== Rattus norvegicus Dock5 – Dedicator of cytokinesis 5 ==

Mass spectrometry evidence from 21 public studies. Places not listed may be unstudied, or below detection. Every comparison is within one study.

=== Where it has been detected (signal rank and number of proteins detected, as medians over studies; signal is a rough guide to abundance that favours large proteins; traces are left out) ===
• submandibular gland	#900 of 4700 (1 study)
• glomerulus	#2100 of 6200 (1 study)
• trigeminal ganglion	#2000 of 4800 (1 study)
• prostate	#1800 of 3900 (1 study)
• NR8383 cells	#2300 of 6000 (1 study)
• kidney	#3500 of 7600 (2 studies, 2900 to 4100)
• spinal cord	#3400 of 6700 (2 studies, 2500 to 4200)
• lung	#3700 of 7600 (2 studies, 3400 to 4000)
• heart primordium	#3700 of 7200 (1 study)
• cerebellar white matter	#3100 of 4900 (1 study)
• neurointermediate lobe of pituitary	#3900 of 7400 (2 studies, 3200 to 4600)
• kidney tubules	#3500 of 5900 (1 study)
• primitive heart tube	#4000 of 7100 (1 study)
• cultured neuronal cells	#4000 of 6300 (1 study)
• INS-1E cells	#5600 of 10000 (1 study)

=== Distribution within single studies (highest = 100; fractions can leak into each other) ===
• fractions of INS-1E cells: cytoplasm 100, whole 43, membranes 38, nucleus 15

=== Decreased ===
• hippocampus of 8.5-month-old male rats; NHE6 knockout vs wild type: 1.6x (n=7)
• membrane-enriched fraction of rat L6 myoblast cell line differentiated into myotubes; 3 days of differentiation vs undifferentiated myoblasts: 1.3x (n=3)

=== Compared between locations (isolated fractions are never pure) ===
• Rattus norvegicus INS-1E cells; cytoplasm vs total lysate: 1.7x higher (n=3)
• Rattus norvegicus; tubules vs glomeruli, after ex vivo perifusion: 3.7x lower (n=3)

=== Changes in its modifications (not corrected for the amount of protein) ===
• S1741 phosphorylation (F1LVA9): differentiated rat L6 myotubes; hyperosmotic stress vs untreated: 2.8x lower (n=3)
• S1765 phosphorylation (F1LVA9): differentiated rat L6 myotubes; hyperosmotic stress vs untreated: 1.9x lower (n=3)
• S1813 phosphorylation (F1LVA9): rat cardiac cells in an in vitro model of myocardial hypertrophy and fibrosis; myocardial hypertrophy and fibrosis model vs control: 12x lower (n=3)